**Mitochondrial import receptor subunit TOM5 (TOM5), Saccharomyces cerevisiae**

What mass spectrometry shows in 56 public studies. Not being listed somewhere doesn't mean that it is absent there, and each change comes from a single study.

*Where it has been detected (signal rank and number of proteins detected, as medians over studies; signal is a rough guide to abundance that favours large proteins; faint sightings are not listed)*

colonies [no. 540 of 2500 (1 study)]
cultured cells [no. 1000 of 3600 (45 studies, middle half 740 to 1600)]
meiotic cells [no. 1200 of 2600 (1 study)]

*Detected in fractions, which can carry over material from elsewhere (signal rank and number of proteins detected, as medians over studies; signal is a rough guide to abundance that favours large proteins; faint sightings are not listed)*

cultured cells, nucleus [no. 29 of 3300 (1 study)]
cultured cells, mitochondria [no. 180 of 2800 (5 studies, 140 to 380)]
cultured cells, 3,000 g pellet [no. 220 of 3900 (1 study)]
cultured cells, 1,000 g pellet [no. 240 of 3900 (1 study)]
cultured cells, 6,000 g pellet [no. 600 of 4000 (1 study)]
cultured cells, ER membranes, Elo3 immunoisolation [no. 550 of 2100 (1 study)]
cultured cells, ER membranes, Rtn1 immunoisolation [no. 580 of 2300 (1 study)]

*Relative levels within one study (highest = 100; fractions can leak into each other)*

fractions of cultured cells: carbonate-washed membranes 100, ER membranes, Rtn1 immunoisolation 76, whole 31, crude membranes 27
fractions of cultured cells: 100 kDa filter retentate 100, 50 kDa filter retentate 29, 30 kDa filter retentate 23
fractions of cultured cells: 3,000 g pellet 100, 1,000 g pellet 78, 6,000 g pellet 22, 12,000 g pellet 2

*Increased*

psr1 psr2 double deletion vs wild type — Saccharomyces cerevisiae P1 strain colonies grown 4 days on GMA medium — 1.5x (n=3)
nitrogen limitation (C/N 50) vs carbon limitation — Saccharomyces cerevisiae chemostat cultures at dilution rate 0.2 per hour — 4.4x (n=2)
nitrogen limitation (C/N 115) vs carbon limitation — Saccharomyces cerevisiae chemostat cultures at dilution rate 0.2 per hour — 2.9x (n=2)

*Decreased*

2 h recovery vs YPE growth, wild type — Saccharomyces cerevisiae cells — 2.2x (n=3)
desiccated and rehydrated soluble fraction vs total lysate — clarified lysate of Saccharomyces cerevisiae BY4742 cells from log-phase culture — 3x (n=3)

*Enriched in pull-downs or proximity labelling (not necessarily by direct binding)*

His-Hsc82 pull-down vs untagged strain pull-down — cobalt-affinity pull-downs from UV-irradiated Saccharomyces cerevisiae W303 cells — quantified only in His-Hsc82 WT (n=3)
Hsp78-GFP pull-down vs control pull-down — anti-GFP pull-downs from Saccharomyces cerevisiae cells grown in galactose medium — 4.5x (n=4)
Hsp78-GFP pull-down vs control pull-down, both in rho0 cells — anti-GFP pull-downs from Saccharomyces cerevisiae rho0 cells lacking mitochondrial DNA grown in galactose medium — 12x (n=4)
Mic60-PA pull-down vs untagged wild-type control — Protein A affinity purifications from Saccharomyces cerevisiae mitochondria — 23x (n=4)

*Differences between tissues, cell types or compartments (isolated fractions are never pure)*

Elo3-isolated ER membranes vs whole cell lysate — Saccharomyces cerevisiae cells expressing Elo3 bait grown in SCD complete medium — 2.7x higher (n=3)
Rtn1-isolated ER membranes vs whole cell lysate — Saccharomyces cerevisiae cells expressing Rtn1 bait grown in SCD complete medium — 2.4x higher (n=3)